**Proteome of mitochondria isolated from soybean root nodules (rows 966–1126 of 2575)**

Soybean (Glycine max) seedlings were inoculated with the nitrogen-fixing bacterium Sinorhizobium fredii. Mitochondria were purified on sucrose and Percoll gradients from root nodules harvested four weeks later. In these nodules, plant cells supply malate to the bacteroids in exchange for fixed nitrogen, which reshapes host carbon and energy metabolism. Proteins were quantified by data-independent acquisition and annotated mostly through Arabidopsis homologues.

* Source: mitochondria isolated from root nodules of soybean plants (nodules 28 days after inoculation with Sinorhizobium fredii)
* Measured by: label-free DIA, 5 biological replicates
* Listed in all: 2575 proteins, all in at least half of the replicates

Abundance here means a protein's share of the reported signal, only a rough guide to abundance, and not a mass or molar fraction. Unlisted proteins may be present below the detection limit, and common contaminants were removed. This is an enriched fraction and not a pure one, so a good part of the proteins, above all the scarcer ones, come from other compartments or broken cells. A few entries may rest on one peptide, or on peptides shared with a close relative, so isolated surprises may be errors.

| Rank | Symbol | Protein id | Protein | Matched species | Share (ppm) | Seen in | Known location |
| --- | --- | --- | --- | --- | --- | --- | --- |
| 966 | NFD4 | F4I9E1 | Protein NUCLEAR FUSION DEFECTIVE 4 | Arabidopsis thaliana | 50 | 5/5 | membrane |
| 967 | EMB3003 | Q9C8P0 | Dihydrolipoyllysine-residue acetyltransferase component 5 of pyruvate dehydrogenase complex, chloroplastic | Arabidopsis thaliana | 50 | 5/5 | plastid and chloroplast |
| 968 | ABCC3 | Q9LK64 | ABC transporter C family member 3 | Arabidopsis thaliana | 50 | 5/5 | membrane |
| 969 | UGGT | Q0WL80 | UDP-glucose:glycoprotein glucosyltransferase | Arabidopsis thaliana | 49 | 5/5 | endoplasmic reticulum |
| 970 | FTSHI4 | F4KF14 | Probable inactive ATP-dependent zinc metalloprotease FTSHI 4, chloroplastic | Arabidopsis thaliana | 49 | 5/5 | plastid and chloroplast |
| 971 | GRXC4 | Q8LFQ6 | Glutaredoxin-C4 | Arabidopsis thaliana | 49 | 5/5 | cytoplasm |
| 972 | DXR | Q9XFS9 | 1-deoxy-D-xylulose 5-phosphate reductoisomerase, chloroplastic | Arabidopsis thaliana | 49 | 5/5 | plastid and chloroplast |
| 973 | MTERF2 | F4IHL3 | Transcription termination factor MTERF2, chloroplastic | Arabidopsis thaliana | 49 | 5/5 | plastid and chloroplast |
| 974 | ISU1 | O49627 | Iron-sulfur cluster assembly protein 1 | Arabidopsis thaliana | 49 | 5/5 | mitochondrion and cytoplasm |
| 975 | ACA8 | Q9LF79 | Calcium-transporting ATPase 8, plasma membrane-type | Arabidopsis thaliana | 49 | 5/5 | cell membrane |
| 976 | MFDX2 | Q8S904 | Adrenodoxin-like protein 2, mitochondrial | Arabidopsis thaliana | 49 | 5/5 | mitochondrion |
| 977 | At5g19370 | Q93WI0 | Rhodanese-like/PpiC domain-containing protein 12, chloroplastic | Arabidopsis thaliana | 49 | 5/5 | plastid and chloroplast |
| 978 | AERO1 | Q9C7S7 | Endoplasmic reticulum oxidoreductin-1 | Arabidopsis thaliana | 49 | 5/5 | endoplasmic reticulum |
| 979 | ISPD | Q5N8G1 | 2-C-methyl-D-erythritol 4-phosphate cytidylyltransferase, chloroplastic | Oryza sativa | 49 | 5/5 | plastid and chloroplast |
| 980 | Q948P5 | Q948P5 | Ferritin-4, chloroplastic | Glycine max | 49 | 5/5 | plastid and chloroplast |
| 981 | At1g09620 | F4I116 | Leucine--tRNA ligase, cytoplasmic | Arabidopsis thaliana | 49 | 5/5 | cytoplasm and cytosol |
| 982 | FBA6 | Q9SJQ9 | Fructose-bisphosphate aldolase 6, cytosolic | Arabidopsis thaliana | 49 | 5/5 | cytoplasm and cytosol |
| 983 | SODCC.2 | O49044 | Superoxide dismutase [Cu-Zn] 2 | Mesembryanthemum crystallinum | 48 | 5/5 | cytoplasm |
| 984 | RBCS | O64416 | Ribulose bisphosphate carboxylase small subunit, chloroplastic | Marchantia paleacea | 48 | 5/5 | plastid and chloroplast |
| 985 | ACR12 | Q9LZ23 | ACT domain-containing protein ACR12 | Arabidopsis thaliana | 48 | 5/5 | plastid and chloroplast |
| 986 | RBOHB | Q948T9 | Respiratory burst oxidase homolog protein B | Solanum tuberosum | 48 | 5/5 | cell membrane |
| 987 | Q42806 | Q42806 | Pyruvate kinase, cytosolic isozyme | Glycine max | 48 | 5/5 | cytoplasm |
| 988 | HSP83A | P51819 | Heat shock protein 83 | Ipomoea nil | 48 | 5/5 | cytoplasm |
| 989 | VATE | Q9SWE7 | V-type proton ATPase subunit E | Citrus limon | 48 | 5/5 |  |
| 990 | RPL23A | O22644 | Large ribosomal subunit protein uL23 | Fritillaria agrestis | 48 | 5/5 |  |
| 991 | TGD1 | Q8L4R0 | Protein TRIGALACTOSYLDIACYLGLYCEROL 1, chloroplastic | Arabidopsis thaliana | 48 | 5/5 | plastid and chloroplast |
| 992 | RPS4 | Q31708 | Small ribosomal subunit protein uS4m | Arabidopsis thaliana | 48 | 5/5 | mitochondrion |
| 993 | STT3A | Q93ZY3 | Dolichyl-diphosphooligosaccharide--protein glycosyltransferase subunit STT3A | Arabidopsis thaliana | 48 | 5/5 | endoplasmic reticulum |
| 994 | DSK2B | Q9SII8 | Ubiquitin domain-containing protein DSK2b | Arabidopsis thaliana | 48 | 5/5 | nucleus and cytoplasm |
| 995 | CCS | Q9LD47 | Copper chaperone for superoxide dismutase, chloroplastic/cytosolic | Arabidopsis thaliana | 48 | 5/5 | plastid and chloroplast |
| 996 | FMT | F4J5S1 | Clustered mitochondria protein | Arabidopsis thaliana | 48 | 5/5 | cytoplasm |
| 997 | rsgA | Q4V399 | Small ribosomal subunit biogenesis GTPase RsgA 1, mitochondrial | Arabidopsis thaliana | 48 | 5/5 | mitochondrion |
| 998 | P19976 | P19976 | Ferritin-1, chloroplastic | Glycine max | 48 | 5/5 | plastid and chloroplast |
| 999 | DEGP10 | Q9FIV6 | Protease Do-like 10, mitochondrial | Arabidopsis thaliana | 47 | 5/5 | mitochondrion |
| 1000 | CAT1 | Q84MA5 | Cationic amino acid transporter 1 | Arabidopsis thaliana | 47 | 5/5 | membrane |
| 1001 | Q39836 | Q39836 | Small ribosomal subunit protein RACK1 | Glycine max | 47 | 5/5 |  |
| 1002 | PER39 | Q9SUT2 | Peroxidase 39 | Arabidopsis thaliana | 47 | 5/5 | secreted |
| 1003 | RPL35AA | Q9LMK0 | Large ribosomal subunit protein eL33w | Arabidopsis thaliana | 47 | 5/5 |  |
| 1004 | SOQ1 | Q8VZ10 | Protein SUPPRESSOR OF QUENCHING 1, chloroplastic | Arabidopsis thaliana | 47 | 5/5 | plastid and chloroplast |
| 1005 | SDH | Q9FJ95 | Sorbitol dehydrogenase | Arabidopsis thaliana | 47 | 5/5 | mitochondrion and cell membrane |
| 1006 | CALS10 | Q9SJM0 | Callose synthase 10 | Arabidopsis thaliana | 47 | 5/5 | cell membrane |
| 1007 | At4g36750 | O23207 | Probable NAD(P)H dehydrogenase (quinone) FQR1-like 2 | Arabidopsis thaliana | 47 | 5/5 | cell membrane |
| 1008 | SQD1 | O48917 | UDP-sulfoquinovose synthase, chloroplastic | Arabidopsis thaliana | 47 | 5/5 | plastid and chloroplast |
| 1009 | PGM1 | Q42908 | 2,3-bisphosphoglycerate-independent phosphoglycerate mutase | Mesembryanthemum crystallinum | 47 | 5/5 | cytoplasm |
| 1010 | DAPF | Q9LFG2 | Diaminopimelate epimerase, chloroplastic | Arabidopsis thaliana | 46 | 5/5 | plastid and chloroplast |
| 1011 | PERK1 | Q9LV48 | Proline-rich receptor-like protein kinase PERK1 | Arabidopsis thaliana | 46 | 5/5 | cell membrane |
| 1012 | ZIFL1 | Q94BZ1 | Protein ZINC INDUCED FACILITATOR-LIKE 1 | Arabidopsis thaliana | 46 | 3/5 | cell membrane and vacuole |
| 1013 | O20252 | O20252 | Sedoheptulose-1,7-bisphosphatase, chloroplastic | Spinacia oleracea | 46 | 5/5 | plastid and chloroplast |
| 1014 | At1g67280 | Q8W593 | Probable lactoylglutathione lyase, chloroplastic | Arabidopsis thaliana | 46 | 5/5 | plastid and chloroplast |
| 1015 | RPL7AA | P49692 | Large ribosomal subunit protein eL8z | Arabidopsis thaliana | 46 | 5/5 |  |
| 1016 | DIT2-1 | Q9FMF7 | Dicarboxylate transporter 2.1, chloroplastic | Arabidopsis thaliana | 46 | 5/5 | plastid and chloroplast |
| 1017 | Sb01g038100 | C5WNF5 | CASP-like protein 4B1 | Sorghum bicolor | 46 | 5/5 | cell membrane |
| 1018 | PDIL5-4 | Q9T042 | Protein disulfide-isomerase 5-4 | Arabidopsis thaliana | 46 | 5/5 | membrane |
| 1019 | OVA2 | Q8RXK8 | Isoleucine--tRNA ligase, chloroplastic/mitochondrial | Arabidopsis thaliana | 46 | 5/5 | plastid and chloroplast |
| 1020 | CYP98A2 | O48922 | Cytochrome P450 98A2 | Glycine max | 46 | 5/5 | membrane |
| 1021 | AAE18 | Q84P17 | Probable acyl-activating enzyme 18, peroxisomal | Arabidopsis thaliana | 46 | 5/5 | peroxisome |
| 1022 | SPS3 | Q5HZ00 | Solanesyl diphosphate synthase 3, chloroplastic/mitochondrial | Arabidopsis thaliana | 46 | 5/5 | plastid and chloroplast |
| 1023 | UAM3 | Q6Z4G3 | UDP-arabinopyranose mutase 3 | Oryza sativa | 46 | 5/5 | Golgi |
| 1024 | CPK21 | Q9ZSA2 | Calcium-dependent protein kinase 21 | Arabidopsis thaliana | 46 | 5/5 | cell membrane |
| 1025 | PGIC | P54243 | Glucose-6-phosphate isomerase, cytosolic | Oenothera sinuata | 46 | 5/5 | cytoplasm |
| 1026 | SFH12 | Q94A34 | Phosphatidylinositol/phosphatidylcholine transfer protein SFH12 | Arabidopsis thaliana | 46 | 5/5 | Golgi and cell membrane |
| 1027 | NMAT2 | Q9FJR9 | Nuclear intron maturase 2, mitochondrial | Arabidopsis thaliana | 46 | 5/5 | mitochondrion |
| 1028 | CML13 | Q94AZ4 | Probable calcium-binding protein CML13 | Arabidopsis thaliana | 46 | 5/5 |  |
| 1029 | PMD1 | Q9LXR8 | Peroxisomal and mitochondrial division factor 1 | Arabidopsis thaliana | 46 | 5/5 | peroxisome and mitochondrion |
| 1030 | DHPS1 | Q42800 | 4-hydroxy-tetrahydrodipicolinate synthase, chloroplastic | Glycine max | 45 | 5/5 | plastid and chloroplast |
| 1031 | P29102 | P29102 | 3-isopropylmalate dehydrogenase, chloroplastic | Brassica napus | 45 | 5/5 | plastid and chloroplast |
| 1032 | MTP1 | Q9ZT63 | Metal tolerance protein 1 | Arabidopsis thaliana | 45 | 5/5 | vacuole |
| 1033 | UXS1 | Q8VZC0 | UDP-glucuronic acid decarboxylase 1 | Arabidopsis thaliana | 45 | 5/5 | Golgi |
| 1034 | ALATS | P36428 | Alanine--tRNA ligase | Arabidopsis thaliana | 45 | 5/5 | mitochondrion and cytoplasm |
| 1035 | ATJ1 | Q38813 | Chaperone protein dnaJ 1, mitochondrial | Arabidopsis thaliana | 45 | 5/5 | mitochondrion |
| 1036 | P37116 | P37116 | NADPH--cytochrome P450 reductase | Vigna radiata | 45 | 5/5 | endoplasmic reticulum |
| 1037 | TSN1 | Q8VZG7 | Ribonuclease TUDOR 1 | Arabidopsis thaliana | 45 | 5/5 | cytoplasm and cytoplasmic granule |
| 1038 | EPSPS | P11043 | 3-phosphoshikimate 1-carboxyvinyltransferase, chloroplastic | Petunia hybrida | 45 | 5/5 | plastid and chloroplast |
| 1039 | LPD2 | F4JLP5 | Dihydrolipoyl dehydrogenase 2, chloroplastic | Arabidopsis thaliana | 45 | 5/5 | plastid and chloroplast |
| 1040 | P51074 | P51074 | Annexin-like protein RJ4 | Fragaria ananassa | 45 | 5/5 |  |
| 1041 | PPA-AT | E9L7A5 | Bifunctional aspartate aminotransferase and glutamate/aspartate-prephenate aminotransferase | Petunia hybrida | 45 | 5/5 | plastid and chloroplast |
| 1042 | OVA1 | Q9M2T9 | Methionine--tRNA ligase, chloroplastic/mitochondrial | Arabidopsis thaliana | 45 | 5/5 | plastid and chloroplast |
| 1043 | DPL1 | Q9C509 | Sphingosine-1-phosphate lyase | Arabidopsis thaliana | 45 | 5/5 | endoplasmic reticulum |
| 1044 | At3g57050 | P53780 | Cystathionine beta-lyase, chloroplastic | Arabidopsis thaliana | 45 | 5/5 | plastid and chloroplast |
| 1045 | DHPS1 | Q42948 | 4-hydroxy-tetrahydrodipicolinate synthase, chloroplastic | Nicotiana tabacum | 44 | 5/5 | plastid and chloroplast |
| 1046 | At2g20280 | Q9SK74 | Zinc finger CCCH domain-containing protein 21 | Arabidopsis thaliana | 44 | 5/5 |  |
| 1047 | ENOD55-2 | Q02917 | Early nodulin-55-2 | Glycine max | 44 | 5/5 | symbiosome and peribacteroid membrane |
| 1048 | CLPR1 | Q9XJ35 | ATP-dependent Clp protease proteolytic subunit-related protein 1, chloroplastic | Arabidopsis thaliana | 44 | 5/5 | plastid and chloroplast |
| 1049 | P46266 | P46266 | 14-3-3-like protein | Pisum sativum | 44 | 5/5 |  |
| 1050 | PME18 | Q1JPL7 | Pectinesterase/pectinesterase inhibitor 18 | Arabidopsis thaliana | 44 | 5/5 | secreted and cell wall |
| 1051 | PSD1 | Q84V22 | Phosphatidylserine decarboxylase proenzyme 1, mitochondrial | Arabidopsis thaliana | 44 | 5/5 | mitochondrion |
| 1052 | Os01g0962400 | Q94DM8 | Ubiquitin-fold modifier 1 | Oryza sativa | 44 | 5/5 |  |
| 1053 | PPC1 | P29196 | Phosphoenolpyruvate carboxylase | Solanum tuberosum | 44 | 5/5 | cytoplasm |
| 1054 | METE | Q42699 | 5-methyltetrahydropteroyltriglutamate--homocysteine methyltransferase | Catharanthus roseus | 44 | 5/5 | cytoplasm |
| 1055 | At1g18440 | Q8GW64 | Peptidyl-tRNA hydrolase, chloroplastic | Arabidopsis thaliana | 44 | 5/5 | plastid and chloroplast |
| 1056 | CCT7 | Q9SF16 | T-complex protein 1 subunit eta | Arabidopsis thaliana | 44 | 5/5 | cytoplasm |
| 1057 | ILA | F4I893 | Protein ILITYHIA | Arabidopsis thaliana | 44 | 5/5 |  |
| 1058 | Os09g0520200 | Q0J0A4 | Probable 1-acylglycerol-3-phosphate O-acyltransferase | Oryza sativa | 43 | 5/5 | cytoplasm |
| 1059 | RPL8C | Q42064 | Large ribosomal subunit protein uL2x | Arabidopsis thaliana | 43 | 5/5 |  |
| 1060 | ABCB4 | O80725 | ABC transporter B family member 4 | Arabidopsis thaliana | 43 | 5/5 | cell membrane |
| 1061 | MYOB2 | Q9CAC4 | Myosin-binding protein 2 | Arabidopsis thaliana | 43 | 5/5 | endomembrane system |
| 1062 | PPI1 | O23144 | Proton pump-interactor 1 | Arabidopsis thaliana | 43 | 5/5 | cell membrane and endoplasmic reticulum |
| 1063 | HEMB | P43210 | Delta-aminolevulinic acid dehydratase, chloroplastic | Glycine max | 43 | 5/5 | plastid and chloroplast |
| 1064 | SGPP | Q9ZVJ5 | Haloacid dehalogenase-like hydrolase domain-containing protein Sgpp | Arabidopsis thaliana | 43 | 5/5 |  |
| 1065 | moeB | P51335 | Probable molybdopterin-synthase adenylyltransferase | Porphyra purpurea | 43 | 5/5 | plastid and chloroplast |
| 1066 | OST1B | Q9ZUA0 | Dolichyl-diphosphooligosaccharide--protein glycosyltransferase subunit 1B | Arabidopsis thaliana | 43 | 5/5 | endoplasmic reticulum |
| 1067 | LPP2 | Q9XI60 | Lipid phosphate phosphatase 2 | Arabidopsis thaliana | 43 | 5/5 | membrane |
| 1068 | MOT2 | Q0WP36 | Molybdate transporter 2 | Arabidopsis thaliana | 43 | 5/5 | vacuole |
| 1069 | OEP16 | Q41050 | Outer envelope pore protein 16, chloroplastic | Pisum sativum | 43 | 5/5 | plastid and chloroplast |
| 1070 | RD21A | P43297 | Cysteine proteinase RD21A | Arabidopsis thaliana | 43 | 5/5 | vacuole and Golgi |
| 1071 | UGT80A2 | Q9M8Z7 | Sterol 3-beta-glucosyltransferase UGT80A2 | Arabidopsis thaliana | 43 | 5/5 |  |
| 1072 | ENO1 | Q42971 | Enolase | Oryza sativa | 43 | 5/5 | cytoplasm |
| 1073 | SYT2 | B6ETT4 | Synaptotagmin-2 | Arabidopsis thaliana | 43 | 4/5 | Golgi |
| 1074 | CPK1 | A2ZVI7 | Calcium-dependent protein kinase 1 | Oryza sativa | 43 | 5/5 | membrane |
| 1075 | RH8 | Q8RXK6 | DEAD-box ATP-dependent RNA helicase 8 | Arabidopsis thaliana | 42 | 5/5 | cytoplasm and p-body |
| 1076 | P26564 | P26564 | Eukaryotic translation initiation factor 5A-1 | Medicago sativa | 42 | 5/5 |  |
| 1077 | SBP | Q04672 | Sucrose-binding protein | Glycine max | 42 | 5/5 | membrane |
| 1078 | ABC1K8 | Q93Y08 | Protein ACTIVITY OF BC1 COMPLEX KINASE 8, chloroplastic | Arabidopsis thaliana | 42 | 5/5 | plastid and chloroplast |
| 1079 | AGO5 | Q9SJK3 | Protein argonaute 5 | Arabidopsis thaliana | 42 | 5/5 |  |
| 1080 | At1g04430 | Q940J9 | Probable methyltransferase PMT8 | Arabidopsis thaliana | 42 | 5/5 | Golgi |
| 1081 | PDIL5-2 | Q94F09 | Protein disulfide-isomerase 5-2 | Arabidopsis thaliana | 42 | 5/5 | membrane |
| 1082 | POX2 | Q6NKX1 | Proline dehydrogenase 2, mitochondrial | Arabidopsis thaliana | 42 | 5/5 | mitochondrion |
| 1083 | At5g45670 | Q9FK75 | GDSL esterase/lipase At5g45670 | Arabidopsis thaliana | 42 | 3/5 | secreted |
| 1084 | XYLT | Q9LDH0 | Beta-1,2-xylosyltransferase | Arabidopsis thaliana | 42 | 5/5 | Golgi |
| 1085 | NCS1 | Q9LZD0 | Purine-uracil permease NCS1 | Arabidopsis thaliana | 42 | 5/5 | plastid and chloroplast |
| 1086 | TIF3H1 | Q9C5Z2 | Eukaryotic translation initiation factor 3 subunit H | Arabidopsis thaliana | 42 | 5/5 | cytoplasm |
| 1087 | PSBO | P14226 | Oxygen-evolving enhancer protein 1, chloroplastic | Pisum sativum | 42 | 5/5 | plastid and chloroplast |
| 1088 | FTSH11 | Q9FGM0 | ATP-dependent zinc metalloprotease FTSH 11, chloroplastic/mitochondrial | Arabidopsis thaliana | 41 | 5/5 | mitochondrion and plastid |
| 1089 | DRG3 | Q9SVA6 | Developmentally-regulated G-protein 3 | Arabidopsis thaliana | 41 | 5/5 |  |
| 1090 | NUP214 | F4I1T7 | Nuclear pore complex protein NUP214 | Arabidopsis thaliana | 41 | 5/5 | nucleus and nuclear pore complex |
| 1091 | At1g17350 | Q9LQI7 | Probable complex I intermediate-associated protein 30 | Arabidopsis thaliana | 41 | 5/5 | mitochondrion |
| 1092 | Xyl1 | A5JTQ2 | Beta-xylosidase/alpha-L-arabinofuranosidase 1 | Medicago sativa | 41 | 5/5 | secreted and extracellular space |
| 1093 | RPS15A | Q08112 | Small ribosomal subunit protein uS19u | Arabidopsis thaliana | 41 | 5/5 | cytoplasm |
| 1094 | ADF2 | Q9FVI1 | Actin-depolymerizing factor 2 | Petunia hybrida | 41 | 5/5 |  |
| 1095 | E1-BETA-2 | O64688 | Pyruvate dehydrogenase E1 component subunit beta-3, chloroplastic | Arabidopsis thaliana | 41 | 5/5 | plastid and chloroplast |
| 1096 | PEX22 | Q9LSX7 | Peroxisome biogenesis protein 22 | Arabidopsis thaliana | 41 | 5/5 | peroxisome |
| 1097 | SKD1 | Q9ZNT0 | Protein SUPPRESSOR OF K(+) TRANSPORT GROWTH DEFECT 1 | Arabidopsis thaliana | 41 | 5/5 | cytoplasm and nucleus |
| 1098 | RPS2 | Q42484 | Disease resistance protein RPS2 | Arabidopsis thaliana | 41 | 3/5 | cytoplasm and cell membrane |
| 1099 | LTPG13 | O64864 | Non-specific lipid transfer protein GPI-anchored 13 | Arabidopsis thaliana | 41 | 5/5 | cell membrane |
| 1100 | GRXS16 | Q8H7F6 | Bifunctional monothiol glutaredoxin-S16, chloroplastic | Arabidopsis thaliana | 41 | 4/5 | plastid and chloroplast |
| 1101 | GLU1 | Q9ZNZ7 | Ferredoxin-dependent glutamate synthase 1, chloroplastic/mitochondrial | Arabidopsis thaliana | 41 | 5/5 | plastid and chloroplast |
| 1102 | P22418 | P22418 | Fructose-1,6-bisphosphatase, chloroplastic | Spinacia oleracea | 41 | 5/5 | plastid and chloroplast |
| 1103 | CSA | Q06652 | Probable phospholipid hydroperoxide glutathione peroxidase | Citrus sinensis | 41 | 5/5 | cytoplasm |
| 1104 | BOLA4 | Q9LF68 | Protein BOLA4, chloroplastic/mitochondrial | Arabidopsis thaliana | 41 | 5/5 | plastid and chloroplast |
| 1105 | PVA12 | Q9SHC8 | Vesicle-associated protein 1-2 | Arabidopsis thaliana | 40 | 5/5 | endoplasmic reticulum |
| 1106 | BGLU44 | Q9LV33 | Beta-glucosidase 44 | Arabidopsis thaliana | 40 | 5/5 | secreted |
| 1107 | SYT4 | A0JJX5 | Synaptotagmin-4 | Arabidopsis thaliana | 40 | 5/5 | membrane |
| 1108 | TET8 | Q8S8Q6 | Tetraspanin-8 | Arabidopsis thaliana | 40 | 5/5 | membrane |
| 1109 | At1g06840 | C0LGD7 | Probable LRR receptor-like serine/threonine-protein kinase At1g06840 | Arabidopsis thaliana | 40 | 5/5 | membrane |
| 1110 | ERDJ2A | Q0WT48 | DnaJ protein ERDJ2A | Arabidopsis thaliana | 40 | 5/5 | endoplasmic reticulum |
| 1111 | ADT2 | Q9SSE7 | Arogenate dehydratase/prephenate dehydratase 2, chloroplastic | Arabidopsis thaliana | 40 | 5/5 | plastid and chloroplast |
| 1112 | CuAOgamma1 | Q8H1H9 | Amine oxidase [copper-containing] gamma 1 | Arabidopsis thaliana | 40 | 5/5 | secreted and extracellular space |
| 1113 | PYD2 | Q9FMP3 | Dihydropyrimidinase | Arabidopsis thaliana | 40 | 5/5 | endoplasmic reticulum |
| 1114 | At3g22670 | Q9LUJ4 | Pentatricopeptide repeat-containing protein At3g22670, mitochondrial | Arabidopsis thaliana | 40 | 5/5 | mitochondrion |
| 1115 | DTX40 | Q9LVD9 | Protein DETOXIFICATION 40 | Arabidopsis thaliana | 40 | 4/5 | vacuole |
| 1116 | OsI_031067 | A2Z3C4 | Probable 6-phosphogluconolactonase 4, chloroplastic | Oryza sativa | 40 | 5/5 | plastid and chloroplast |
| 1117 | PSL5 | Q9FN05 | Probable glucan 1,3-alpha-glucosidase | Arabidopsis thaliana | 40 | 5/5 | endoplasmic reticulum |
| 1118 | AFB2 | Q9LW29 | Protein AUXIN SIGNALING F-BOX 2 | Arabidopsis thaliana | 40 | 5/5 | nucleus |
| 1119 | OST3B | Q9SYB5 | Probable dolichyl-diphosphooligosaccharide--protein glycosyltransferase subunit 3B | Arabidopsis thaliana | 40 | 5/5 | endoplasmic reticulum |
| 1120 | ABCG7 | Q9ZU35 | ABC transporter G family member 7 | Arabidopsis thaliana | 40 | 5/5 | membrane |
| 1121 | P28002 | P28002 | Caffeic acid 3-O-methyltransferase | Medicago sativa | 40 | 5/5 |  |
| 1122 | SYP71 | Q9SF29 | Syntaxin-71 | Arabidopsis thaliana | 40 | 5/5 | membrane |
| 1123 | At4g06744 | Q8W3M4 | Uncharacterized protein At4g06744 | Arabidopsis thaliana | 40 | 5/5 | secreted |
| 1124 | DRP1E | Q9FNX5 | Phragmoplastin DRP1E | Arabidopsis thaliana | 40 | 5/5 | cytoplasm and cytoskeleton |
| 1125 | Q08935 | Q08935 | 29 kDa ribonucleoprotein A, chloroplastic | Nicotiana sylvestris | 40 | 5/5 | plastid and chloroplast |
| 1126 | DAW1 | Q3Y8L7 | Dynein assembly factor with WD repeat domains 1 | Chlamydomonas reinhardtii | 40 | 5/5 | cytoplasm and cytoskeleton |